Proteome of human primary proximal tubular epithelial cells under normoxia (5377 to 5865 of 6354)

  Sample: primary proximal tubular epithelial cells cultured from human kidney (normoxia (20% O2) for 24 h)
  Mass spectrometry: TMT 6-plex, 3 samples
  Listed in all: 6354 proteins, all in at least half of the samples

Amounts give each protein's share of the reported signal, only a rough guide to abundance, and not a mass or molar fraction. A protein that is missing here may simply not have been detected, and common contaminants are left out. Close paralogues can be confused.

Gene name	Name	Abundance (ppm)
PGK2	Phosphoglycerate kinase 2	9.1
ELF1	ETS-related transcription factor Elf-1	9.1
EHD3	EH domain-containing protein 3	9.1
CTSF	Cathepsin F	9.1
DNAJC30	DnaJ homolog subfamily C member 30, mitochondrial	9.1
C1GALT1C1	C1GALT1-specific chaperone 1	9.1
TIMP1	Metalloproteinase inhibitor 1	9.1
CCNT1	Cyclin-T1	9.1
COG1	Conserved oligomeric Golgi complex subunit 1	9.1
POP7	Ribonuclease P protein subunit p20	9.1
PLA2R1	Secretory phospholipase A2 receptor	9.1
SBF2	Myotubularin-related protein 13	9.1
DGAT1	Diacylglycerol O-acyltransferase 1	9
RABGGTA	Geranylgeranyl transferase type-2 subunit alpha	9
UBL5	Ubiquitin-like protein 5	9
MYO10	Unconventional myosin-X	9
NFKBIL1	NF-kappa-B inhibitor-like protein 1	9
NPEPL1	Probable aminopeptidase NPEPL1	9
CMC4	Cx9C motif-containing protein 4	9
ATG5	Autophagy protein 5	9
PRMT3	Protein arginine N-methyltransferase 3	8.9
INTS8	Integrator complex subunit 8	8.9
LSM14A	Protein LSM14 homolog A	8.9
STXBP4	Syntaxin-binding protein 4	8.9
PEX10	Peroxisome biogenesis factor 10	8.9
COMMD6	COMM domain-containing protein 6	8.9
MAPKAPK2	MAP kinase-activated protein kinase 2	8.9
HPGD	15-hydroxyprostaglandin dehydrogenase [NAD(+)]	8.9
ACTR1B	Beta-centractin	8.9
SRSF12	Serine/arginine-rich splicing factor 12	8.9
TIMP2	Metalloproteinase inhibitor 2	8.9
TSC22D2	TSC22 domain family protein 2	8.9
CDK5RAP1	Mitochondrial tRNA methylthiotransferase CDK5RAP1	8.9
KCP	Kielin/chordin-like protein	8.9
ABHD17A	Alpha/beta hydrolase domain-containing protein 17A	8.9
ANAPC1	Anaphase-promoting complex subunit 1	8.8
COG8	Conserved oligomeric Golgi complex subunit 8	8.8
DOCK5	Dedicator of cytokinesis protein 5	8.8
COMMD3-BMI1	Protein COMMD3-BMI1	8.8
RHBDD3	Rhomboid domain-containing protein 3	8.7
NMRAL1	NmrA-like family domain-containing protein 1	8.7
GLMP	Glycosylated lysosomal membrane protein	8.7
ZNF22	Zinc finger protein 22	8.7
SHISA9	Protein shisa-9	8.7
APAF1	Apoptotic protease-activating factor 1	8.7
NMD3	60S ribosomal export protein NMD3	8.7
SERF2	Small EDRK-rich factor 2	8.7
TNK1	Non-receptor tyrosine-protein kinase TNK1	8.7
ORC1	Origin recognition complex subunit 1	8.6
CLEC16A	Protein CLEC16A	8.6
C6orf47	Uncharacterized protein C6orf47	8.6
SPAST	Spastin	8.6
DDX49	Probable ATP-dependent RNA helicase DDX49	8.6
RPS19BP1	Active regulator of SIRT1	8.6
ENTPD7	Ectonucleoside triphosphate diphosphohydrolase 7	8.6
VPS50	Syndetin	8.6
MPI	Mannose-6-phosphate isomerase	8.6
USP6NL	USP6 N-terminal-like protein	8.6
DENND2A	DENN domain-containing protein 2A	8.6
SOWAHC	Ankyrin repeat domain-containing protein SOWAHC	8.6
IL13RA1	Interleukin-13 receptor subunit alpha-1	8.6
FHOD3	FH1/FH2 domain-containing protein 3	8.6
EML2	Echinoderm microtubule-associated protein-like 2	8.6
POLR1F	DNA-directed RNA polymerase I subunit RPA43	8.6
KDELR3	ER lumen protein-retaining receptor 3	8.6
CIAO1	Probable cytosolic iron-sulfur protein assembly protein CIAO1	8.6
CDK9	Cyclin-dependent kinase 9	8.5
PHF3	PHD finger protein 3	8.5
ALKBH5	RNA demethylase ALKBH5	8.5
SNX8	Sorting nexin-8	8.5
SCAMP5	Secretory carrier-associated membrane protein 5	8.5
TMCC3	Transmembrane and coiled-coil domain protein 3	8.5
TMEM184C	Transmembrane protein 184C	8.5
PYROXD2	Pyridine nucleotide-disulfide oxidoreductase domain-containing protein 2	8.5
TTC9C	Tetratricopeptide repeat protein 9C	8.5
RPRD1A	Regulation of nuclear pre-mRNA domain-containing protein 1A	8.5
CYTH3	Cytohesin-3	8.4
FASTK	Fas-activated serine/threonine kinase	8.4
COG6	Conserved oligomeric Golgi complex subunit 6	8.4
PRPF40B	PRP40 pre-mRNA processing factor 40 homolog B (Yeast), isoform CRA_a	8.4
TCTN3	Tectonic-3	8.4
HAUS8	HAUS augmin-like complex subunit 8	8.4
NOL3	Nucleolar protein 3	8.4
SEMA3C	Semaphorin-3C	8.4
MAP4K3	Mitogen-activated protein kinase kinase kinase kinase 3	8.4
JAM3	Junctional adhesion molecule C	8.4
ULBP2	UL16-binding protein 2	8.4
NDEL1	Nuclear distribution protein nudE-like 1	8.4
NRK	Nik-related protein kinase	8.4
PGGT1B	Geranylgeranyl transferase type-1 subunit beta	8.4
SYT13	Synaptotagmin-13	8.3
SYNM	Synemin	8.3
SDSL	Serine dehydratase-like	8.3
NSD1	Histone-lysine N-methyltransferase, H3 lysine-36 specific	8.3
DRG2	Developmentally-regulated GTP-binding protein 2	8.3
HEG1	Protein HEG homolog 1	8.3
ARNT	Aryl hydrocarbon receptor nuclear translocator	8.3
PARG	Poly(ADP-ribose) glycohydrolase	8.2
MEST	Mesoderm-specific transcript homolog protein	8.2
PIP5K1C	Phosphatidylinositol 4-phosphate 5-kinase type-1 gamma	8.2
FAM8A1	Protein FAM8A1	8.2
SLC20A1	Sodium-dependent phosphate transporter 1	8.2
CDK18	Cyclin-dependent kinase 18	8.2
HOXC10	Homeobox protein Hox-C10	8.2
CD200	OX-2 membrane glycoprotein	8.2
RHBDD1	Rhomboid-related protein 4	8.2
LDHD	Probable D-lactate dehydrogenase, mitochondrial	8.2
PARP2	Poly [ADP-ribose] polymerase 2	8.2
APBB2	Amyloid beta precursor protein binding family B member 2	8.2
UBR5	E3 ubiquitin-protein ligase UBR5	8.2
MYO5B	Unconventional myosin-Vb	8.2
NDE1	Nuclear distribution protein nudE homolog 1	8.2
DES	Desmin	8.1
LSM1	U6 snRNA-associated Sm-like protein LSm1	8.1
DIP2C	Disco-interacting protein 2 homolog C	8.1
TMEM62	Transmembrane protein 62	8.1
IFNAR2-IL10RB	Interferon alpha/beta receptor 2	8.1
CLCN6	H(+)/Cl(-) exchange transporter 6	8.1
CHMP4A	Charged multivesicular body protein 4a	8.1
CHAF1B	Chromatin assembly factor 1 subunit B	8.1
C11orf54	Ester hydrolase C11orf54	8.1
BCL7A	B-cell CLL/lymphoma 7 protein family member A	8.1
FHL3	Four and a half LIM domains protein 3	8.1
ZFP91	E3 ubiquitin-protein ligase ZFP91	8.1
PRICKLE1	Prickle-like protein 1	8.1
TMUB2	Transmembrane and ubiquitin-like domain-containing protein 2	8.1
EIF4E2	Eukaryotic translation initiation factor 4E type 2	8.1
CYP7B1	Cytochrome P450 7B1	8
NUF2	Kinetochore protein Nuf2	8
ITGB6	Integrin beta-6	8
DOK1	Docking protein 1	8
MED23	Mediator of RNA polymerase II transcription subunit 23	8
THSD4	Thrombospondin type-1 domain-containing protein 4	8
NDFIP2	NEDD4 family-interacting protein 2	8
PRKAB2	5'-AMP-activated protein kinase subunit beta-2	8
TULP3	Tubby-related protein 3	8
NQO2	Ribosyldihydronicotinamide dehydrogenase [quinone]	8
ASAP1	Arf-GAP with SH3 domain, ANK repeat and PH domain-containing protein 1	8
MTM1	Myotubularin	8
WTAP	Pre-mRNA-splicing regulator WTAP	8
ARRB1	Beta-arrestin-1	8
ZSCAN21	Zinc finger and SCAN domain-containing protein 21	7.9
DCUN1D1	DCN1-like protein 1	7.9
GLIPR1	Glioma pathogenesis-related protein 1	7.9
LEPROT	Leptin receptor gene-related protein	7.9
ORMDL2	ORM1-like protein 2	7.9
HEBP2	Heme-binding protein 2	7.9
FAM13A	Protein FAM13A	7.9
PSMG2	Proteasome assembly chaperone 2	7.9
TMEM143	Transmembrane protein 143	7.9
UBA5	Ubiquitin-like modifier-activating enzyme 5	7.9
JUN	Transcription factor Jun	7.9
NELFA	Negative elongation factor A	7.9
CADM4	Cell adhesion molecule 4	7.9
IFT22	Intraflagellar transport protein 22 homolog	7.9
RARRES2	Retinoic acid receptor responder protein 2	7.8
MTSS2	Protein MTSS 2	7.8
DHX38	Pre-mRNA-splicing factor ATP-dependent RNA helicase PRP16	7.8
UNC13B	Protein unc-13 homolog B	7.8
PDCD7	Programmed cell death protein 7	7.8
GET4	Golgi to ER traffic protein 4 homolog	7.8
CASP3	Caspase-3	7.8
ANKRD27	Ankyrin repeat domain-containing protein 27	7.8
TXNDC15	Thioredoxin domain-containing protein 15	7.8
FTSJ1	tRNA (cytidine(32)/guanosine(34)-2'-O)-methyltransferase	7.8
SETD3	Actin-histidine N-methyltransferase	7.8
PPM1F	Protein phosphatase 1F	7.8
L3HYPDH	Trans-3-hydroxy-L-proline dehydratase	7.8
ALDH1A3	Retinaldehyde dehydrogenase 3	7.7
WWP1	NEDD4-like E3 ubiquitin-protein ligase WWP1	7.7
CREG1	Protein CREG1	7.7
NME2P1	Putative nucleoside diphosphate kinase	7.7
PHF20L1	PHD finger protein 20-like protein 1	7.7
UBA52	Ubiquitin-ribosomal protein eL40 fusion protein	7.7
TNKS	Poly [ADP-ribose] polymerase tankyrase-1	7.7
TWSG1	Twisted gastrulation protein homolog 1	7.7
ABHD3	Phospholipase ABHD3	7.6
TINAG	Tubulointerstitial nephritis antigen	7.6
IRF6	Interferon regulatory factor 6	7.6
ZCCHC17	Nucleolar protein of 40 kDa	7.6
YIPF6	Protein YIPF6	7.6
KCTD12	BTB/POZ domain-containing protein KCTD12	7.6
ABTB3	Ankyrin repeat- and BTB/POZ domain-containing protein 3	7.6
ELF3	ETS-related transcription factor Elf-3	7.6
MRM2	rRNA methyltransferase 2, mitochondrial	7.6
AGO1	Protein argonaute-1	7.6
TEP1	Telomerase protein component 1	7.6
ZNF644	Zinc finger protein 644	7.5
TDRD7	Tudor domain-containing protein 7	7.5
NUDT4	Diphosphoinositol polyphosphate phosphohydrolase 2	7.5
SLC35A2	UDP-galactose translocator	7.5
RIPK4	Receptor-interacting serine/threonine-protein kinase 4	7.5
RASA3	Ras GTPase-activating protein 3	7.5
CRB3	Protein crumbs homolog 3	7.5
DIAPH2	Protein diaphanous homolog 2	7.5
TNPO2	Transportin-2	7.5
GSPT2	Eukaryotic peptide chain release factor GTP-binding subunit ERF3B	7.5
KIF1B	Kinesin-like protein KIF1B	7.5
ABCC5	ATP-binding cassette sub-family C member 5	7.5
GSTM2	Glutathione S-transferase Mu 2	7.5
LRCH3	DISP complex protein LRCH3	7.5
RIOX1	Ribosomal oxygenase 1	7.5
RALGAPA1	Ral GTPase-activating protein subunit alpha-1	7.4
SNTA1	Alpha-1-syntrophin	7.4
F8A1	40-kDa huntingtin-associated protein	7.4
ABHD4	(Lyso)-N-acylphosphatidylethanolamine lipase	7.4
ARL13B	ADP-ribosylation factor-like protein 13B	7.4
KLHDC4	Kelch domain-containing protein 4	7.4
CBX6	Chromobox protein homolog 6	7.4
FAM174A	Membrane protein FAM174A	7.4
AMMECR1	Nuclear protein AMMECR1	7.4
C17orf75	Protein Njmu-R1	7.4
GIGYF2	GRB10-interacting GYF protein 2	7.4
TSPYL5	Testis-specific Y-encoded-like protein 5	7.4
DLG4	Disks large homolog 4	7.4
TWNK	Twinkle mtDNA helicase	7.4
PTGIS	Prostacyclin synthase	7.4
MINDY2	Ubiquitin carboxyl-terminal hydrolase MINDY-2	7.3
GOLT1B	Vesicle transport protein GOT1B	7.3
ZNF444	Zinc finger protein 444	7.3
NOL12	Nucleolar protein 12	7.3
ZC3H4	Zinc finger CCCH domain-containing protein 4	7.3
UBE2Q1	Ubiquitin-conjugating enzyme E2 Q1	7.3
TUT7	Terminal uridylyltransferase 7	7.3
CLSTN3	Calsyntenin-3	7.3
EIF1AX	Eukaryotic translation initiation factor 1A, X-chromosomal	7.3
GGA3	ADP-ribosylation factor-binding protein GGA3	7.3
FBXO45	F-box/SPRY domain-containing protein 1	7.3
DCTD	Deoxycytidylate deaminase	7.2
PPP2CA	Serine/threonine-protein phosphatase 2A catalytic subunit alpha isoform	7.2
HSD3B7	3 beta-hydroxysteroid dehydrogenase type 7	7.2
BORCS7	BLOC-1-related complex subunit 7	7.2
RWDD4	RWD domain-containing protein 4	7.2
ACTN2	Alpha-actinin-2	7.2
OFD1	Centriole and centriolar satellite protein OFD1	7.2
KDM3B	Lysine-specific demethylase 3B	7.2
SHANK2	SH3 and multiple ankyrin repeat domains protein 2	7.2
TRIP4	Activating signal cointegrator 1	7.2
MFSD9	Major facilitator superfamily domain-containing protein 9	7.2
SMARCD3	SWI/SNF-related matrix-associated actin-dependent regulator of chromatin subfamily D member 3	7.2
TOP3A	DNA topoisomerase 3-alpha	7.2
MEX3D	RNA-binding protein MEX3D	7.2
TMEM120A	Transmembrane protein 120A	7.2
SRP19	Signal recognition particle 19 kDa protein	7.2
PPP6R3	Serine/threonine-protein phosphatase 6 regulatory subunit 3	7.2
GLRX	Glutaredoxin-1	7.1
AADAT	Kynurenine/alpha-aminoadipate aminotransferase, mitochondrial	7.1
AMOTL2	Angiomotin-like protein 2	7.1
PPP1R37	Protein phosphatase 1 regulatory subunit 37	7.1
UBE2O	(E3-independent) E2 ubiquitin-conjugating enzyme	7.1
WAPL	Wings apart-like protein homolog	7.1
GAN	Gigaxonin	7.1
DCP1A	mRNA-decapping enzyme 1A	7.1
LXN	Latexin	7.1
AARSD1	Alanyl-tRNA editing protein Aarsd1	7.1
ZNF316	Zinc finger protein 316	7.1
SLC49A4	Solute carrier family 49 member 4	7.1
GTF2E1	General transcription factor IIE subunit 1	7.1
HERC1	Probable E3 ubiquitin-protein ligase HERC1	7.1
ATF6B	Cyclic AMP-dependent transcription factor ATF-6 beta	7.1
PRPF39	Pre-mRNA-processing factor 39	7.1
SHARPIN	Sharpin	7
IL17RA	Interleukin-17 receptor A	7
LENG1	Leukocyte receptor cluster member 1	7
ERI3	ERI1 exoribonuclease 3	7
ATP8B2	Phospholipid-transporting ATPase ID	7
TAF6L	TAF6-like RNA polymerase II p300/CBP-associated factor-associated factor 65 kDa subunit 6L	7
NUBP2	Cytosolic Fe-S cluster assembly factor NUBP2	7
ZNF709	Zinc finger protein 709	6.9
TADA2B	Transcriptional adapter 2-beta	6.9
GLT8D2	Glycosyltransferase 8 domain-containing protein 2	6.9
RAB20	Ras-related protein Rab-20	6.9
LRP6	Low-density lipoprotein receptor-related protein 6	6.9
UBQLN4	Ubiquilin-4	6.9
HSCB	Iron-sulfur cluster co-chaperone protein HscB	6.9
UBE2Z	Ubiquitin-conjugating enzyme E2 Z	6.9
PHF12	PHD finger protein 12	6.9
USF1	Upstream stimulatory factor 1	6.9
KIF14	Kinesin-like protein KIF14	6.9
FHIP2A	FHF complex subunit HOOK interacting protein 2A	6.9
HIF1A	Hypoxia-inducible factor 1-alpha	6.9
H2BC1	Histone H2B type 1-A	6.8
AFAP1	Actin filament-associated protein 1	6.8
TMEM222	Transmembrane protein 222	6.8
USP3	Ubiquitin carboxyl-terminal hydrolase 3	6.8
KLF16	Krueppel-like factor 16	6.8
MARK2	Serine/threonine-protein kinase MARK2	6.8
STK11	Serine/threonine-protein kinase STK11	6.8
PEAR1	Platelet endothelial aggregation receptor 1	6.8
REEP4	Receptor expression-enhancing protein 4	6.7
TRPT1	tRNA 2'-phosphotransferase 1	6.7
SPON1	Spondin-1	6.7
KIFC3	Kinesin-like protein KIFC3	6.7
AGT	Angiotensinogen	6.7
DCTN5	Dynactin subunit 5	6.7
RBM23	Probable RNA-binding protein 23	6.7
KIFAP3	Kinesin-associated protein 3	6.7
KIAA1191	Putative monooxygenase p33MONOX	6.7
PCBD2	Pterin-4-alpha-carbinolamine dehydratase 2	6.7
FRA10AC1	Protein FRA10AC1	6.7
FKTN	Ribitol-5-phosphate transferase FKTN	6.7
KIAA1524	Protein CIP2A	6.7
CPNE7	Copine-7	6.7
RIF1	Telomere-associated protein RIF1	6.7
SLC19A1	Folate transporter 1	6.7
SMIM13	Small integral membrane protein 13	6.7
SNX18	Sorting nexin-18	6.6
TP53RK	EKC/KEOPS complex subunit TP53RK	6.6
CTU1	Cytoplasmic tRNA 2-thiolation protein 1	6.6
HPS3	BLOC-2 complex member HPS3	6.6
IFIT1	Antiviral innate immune response effector IFIT1	6.6
APBB1	Amyloid beta A4 precursor protein-binding family B member 1	6.6
CDK16	Cyclin-dependent kinase 16	6.6
TCP11L2	T-complex protein 11-like protein 2	6.6
HPDL	4-hydroxyphenylpyruvate dioxygenase-like protein	6.6
ACSS2	Acetyl-coenzyme A synthetase, cytoplasmic	6.6
DENND10	DENN domain-containing protein 10	6.6
MAPK13	Mitogen-activated protein kinase 13	6.6
PSMF1	Proteasome inhibitor PI31 subunit	6.6
SERPINA3	Alpha-1-antichymotrypsin	6.5
CEBPB	CCAAT/enhancer-binding protein beta	6.5
BFAR	Bifunctional apoptosis regulator	6.5
VSIG10	V-set and immunoglobulin domain-containing protein 10	6.5
BLOC1S2	Biogenesis of lysosome-related organelles complex 1 subunit 2	6.5
YEATS4	YEATS domain-containing protein 4	6.5
RAB11FIP2	Rab11 family-interacting protein 2	6.5
UBE2D1	Ubiquitin-conjugating enzyme E2 D1	6.5
DNAJC28	DnaJ homolog subfamily C member 28	6.4
TRIM56	E3 ubiquitin-protein ligase TRIM56	6.4
GINS4	DNA replication complex GINS protein SLD5	6.4
UBL3	Ubiquitin-like protein 3	6.4
KIF3A	Kinesin-like protein KIF3A	6.4
MBTPS1	Membrane-bound transcription factor site-1 protease	6.4
PI4KB	Phosphatidylinositol 4-kinase beta	6.4
JRKL	Jerky protein homolog-like	6.4
SNRNP35	U11/U12 small nuclear ribonucleoprotein 35 kDa protein	6.4
NFIA	Nuclear factor 1 A-type	6.4
IGFBP4	Insulin-like growth factor-binding protein 4	6.4
CNKSR3	Connector enhancer of kinase suppressor of ras 3	6.4
LIFR	Leukemia inhibitory factor receptor	6.4
PPIL4	Peptidyl-prolyl cis-trans isomerase-like 4	6.3
SH3BP5L	SH3 domain-binding protein 5-like	6.3
TRAPPC10	Trafficking protein particle complex subunit 10	6.3
RNF25	E3 ubiquitin-protein ligase RNF25	6.3
BRD7	Bromodomain-containing protein 7	6.3
TMEM231	Transmembrane protein 231	6.3
MVK	Mevalonate kinase	6.3
RAMAC	RNA guanine-N7 methyltransferase activating subunit	6.3
SOX4	Transcription factor SOX-4	6.3
YTHDF2	YTH domain-containing family protein 2	6.3
IVNS1ABP	Influenza virus NS1A-binding protein	6.3
IFT57	Intraflagellar transport protein 57 homolog	6.3
TRIR	Telomerase RNA component interacting RNase	6.3
ASPSCR1	Tether containing UBX domain for GLUT4	6.2
INTS9	Integrator complex subunit 9	6.2
CISD3	CDGSH iron-sulfur domain-containing protein 3, mitochondrial	6.2
PEX11G	Peroxisomal membrane protein 11C	6.2
TOE1	Target of EGR1 protein 1	6.2
TRIM47	E3 ubiquitin-protein ligase TRIM47	6.2
ARHGAP26	Rho GTPase-activating protein 26	6.2
PPP1R10	Serine/threonine-protein phosphatase 1 regulatory subunit 10	6.2
UVRAG	UV radiation resistance-associated gene protein	6.2
MLPH	Melanophilin	6.2
MAP7D3	MAP7 domain-containing protein 3	6.1
RTCA	RNA 3'-terminal phosphate cyclase	6.1
DCAF7	DDB1- and CUL4-associated factor 7	6.1
EZH2	Histone-lysine N-methyltransferase EZH2	6.1
NHLRC3	NHL repeat-containing protein 3	6.1
BOLA2	BolA-like protein 2	6.1
ENTPD5	Nucleoside diphosphate phosphatase ENTPD5	6.1
FDX2	Ferredoxin-2, mitochondrial	6.1
MEX3C	RNA-binding E3 ubiquitin-protein ligase MEX3C	6.1
SEC61G	Protein transport protein Sec61 subunit gamma	6.1
INTS2	Integrator complex subunit 2	6.1
GMEB2	Glucocorticoid modulatory element-binding protein 2	6.1
TMEM126B	Complex I assembly factor TMEM126B, mitochondrial	6.1
ACTA2	Actin, aortic smooth muscle	6.1
MINK1	Misshapen-like kinase 1	6.1
RASSF7	Ras association domain-containing protein 7	6.1
SSU72	RNA polymerase II subunit A C-terminal domain phosphatase SSU72	6.1
SLC3A1	Amino acid transporter heavy chain SLC3A1	6.1
FAM91A1	Protein FAM91A1	6.1
PEX11A	Peroxisomal membrane protein 11A	6
SLC25A36	Solute carrier family 25 member 36	6
ATP10A	Phospholipid-transporting ATPase VA	6
CLDN2	Claudin-2	6
SZRD1	SUZ RNA-binding domain-containing	6
CREB5	Cyclic AMP-responsive element-binding protein 5	6
ZBTB11	Zinc finger and BTB domain-containing protein 11	6
MCRS1	Microspherule protein 1	6
EBAG9	Receptor-binding cancer antigen expressed on SiSo cells	6
FBXO38	F-box only protein 38	6
FBXW8	F-box/WD repeat-containing protein 8	6
SLX9	Ribosome biogenesis protein SLX9 homolog	6
GPN1	GPN-loop GTPase 1	6
ATE1	Arginyl-tRNA--protein transferase 1	6
PUS7	Pseudouridylate synthase 7 homolog	6
NMES1	Normal mucosa of esophagus-specific gene 1 protein	6
POLR3B	DNA-directed RNA polymerase III subunit RPC2	6
PROSER2	Proline and serine-rich protein 2	6
GRB10	Growth factor receptor-bound protein 10	6
IMMP2L	Mitochondrial inner membrane protease subunit 2	5.9
NCBP2AS2	Protein NCBP2AS2	5.9
ADPRH	ADP-ribosylhydrolase ARH1	5.9
ZFAND6	AN1-type zinc finger protein 6	5.9
RAD23A	UV excision repair protein RAD23 homolog A	5.9
ZNRF3	E3 ubiquitin-protein ligase ZNRF3	5.9
MRTFB	Myocardin-related transcription factor B	5.9
ITSN2	Intersectin-2	5.9
ACVR2A	Activin receptor type-2A	5.9
PTPRB	Receptor-type tyrosine-protein phosphatase beta	5.9
ZZZ3	ZZ-type zinc finger-containing protein 3	5.8
TMEM134	Transmembrane protein 134	5.8
BTN3A3	Butyrophilin subfamily 3 member A3	5.8
BICD1	Protein bicaudal D homolog 1	5.8
FERMT1	Fermitin family homolog 1	5.8
PHKB	Phosphorylase b kinase regulatory subunit beta	5.8
NRDE2	Nuclear exosome regulator NRDE2	5.8
CDK7	Cyclin-dependent kinase 7	5.8
TOR2A	Torsin-2A	5.8
ABCA7	Phospholipid-transporting ATPase ABCA7	5.8
LSM14B	Protein LSM14 homolog B	5.8
STRADA	STE20-related kinase adapter protein alpha	5.8
LIPT2	Octanoyl-[acyl-carrier-protein]:protein N-octanoyltransferase LIPT2, mitochondrial	5.8
TAGLN3	Transgelin-3	5.7
MTMR3	Phosphatidylinositol-3,5-bisphosphate 3-phosphatase MTMR3	5.7
LRRC58	Leucine-rich repeat-containing protein 58	5.7
C4A	Complement C4-A	5.7
CLIC3	Chloride intracellular channel protein 3	5.7
SCARF2	Scavenger receptor class F member 2	5.7
ANAPC5	Anaphase-promoting complex subunit 5	5.7
CELF2	CUGBP Elav-like family member 2	5.7
RND3	Rho-related GTP-binding protein RhoE	5.7
BOD1L1	Biorientation of chromosomes in cell division protein 1-like 1	5.7
CDK5	Cyclin-dependent kinase 5	5.7
CLK2	Dual specificity protein kinase CLK2	5.7
ARHGAP35	Rho GTPase-activating protein 35	5.7
RGPD8	RANBP2-like and GRIP domain-containing protein 8	5.6
HMGCS1	Hydroxymethylglutaryl-CoA synthase, cytoplasmic	5.6
ORAI1	Calcium release-activated calcium channel protein 1	5.6
PLCG1	1-phosphatidylinositol 4,5-bisphosphate phosphodiesterase gamma-1	5.6
B3GLCT	Beta-1,3-glucosyltransferase	5.6
ATP23	Mitochondrial inner membrane protease ATP23 homolog	5.6
PDPK1	3-phosphoinositide-dependent protein kinase 1	5.6
PLEKHM2	Pleckstrin homology domain-containing family M member 2	5.6
ASPHD1	Aspartate beta-hydroxylase domain-containing protein 1	5.6
BRD9	Bromodomain-containing protein 9	5.6
DOCK11	Dedicator of cytokinesis protein 11	5.6
KIF21A	Kinesin-like protein KIF21A	5.6
PHF1	PHD finger protein 1	5.6
B4GALT4	Beta-1,4-galactosyltransferase 4	5.6
TSPAN15	Tetraspanin-15	5.6
COMMD10	COMM domain-containing protein 10	5.5
KMT5B	Histone-lysine N-methyltransferase KMT5B	5.5
TRAPPC12	Trafficking protein particle complex subunit 12	5.5
CEP170B	Centrosomal protein of 170 kDa protein B	5.5
NUDT1	Oxidized purine nucleoside triphosphate hydrolase	5.5
LZTS2	Leucine zipper putative tumor suppressor 2	5.5
ANKH	Mineralization regulator ANKH	5.5
KIF7	Kinesin-like protein KIF7	5.5
PUDP	Pseudouridine-5'-phosphatase	5.5
SNAP47	Synaptosomal-associated protein 47	5.5
TANC1	Protein TANC1	5.4
DOCK6	Dedicator of cytokinesis protein 6	5.4
TSC1	Hamartin	5.4
TARBP2	RISC-loading complex subunit TARBP2	5.4
MAPK8	Mitogen-activated protein kinase 8	5.4
DCP1B	mRNA-decapping enzyme 1B	5.4
NACAD	NAC-alpha domain-containing protein 1	5.4
NAPEPLD	N-acyl-phosphatidylethanolamine-hydrolyzing phospholipase D	5.4
SHROOM4	Protein Shroom4	5.4
CENPN	Centromere protein N	5.4
RP9	Retinitis pigmentosa 9 protein	5.4
BTF3L4	Transcription factor BTF3 homolog 4	5.3
PALM2-AKAP2	Protein PALM2-AKAP2	5.3
TUT4	Terminal uridylyltransferase 4	5.3
NOTCH1	Neurogenic locus notch homolog protein 1	5.3
VSIR	V-type immunoglobulin domain-containing suppressor of T-cell activation	5.3
GPATCH4	G patch domain-containing protein 4	5.3
IL1RAP	Interleukin-1 receptor accessory protein	5.3
YIPF2	Protein YIPF2	5.3
ZNF770	Zinc finger protein 770	5.3
RPP25	Ribonuclease P protein subunit p25	5.2
STARD3	StAR-related lipid transfer protein 3	5.2
TBC1D2B	TBC1 domain family member 2B	5.2
HYPK	Huntingtin-interacting protein K	5.2
GDI1	Rab GDP dissociation inhibitor alpha	5.2
MGMT	Methylated-DNA--protein-cysteine methyltransferase	5.2
PWWP3A	PWWP domain-containing DNA repair factor 3A	5.2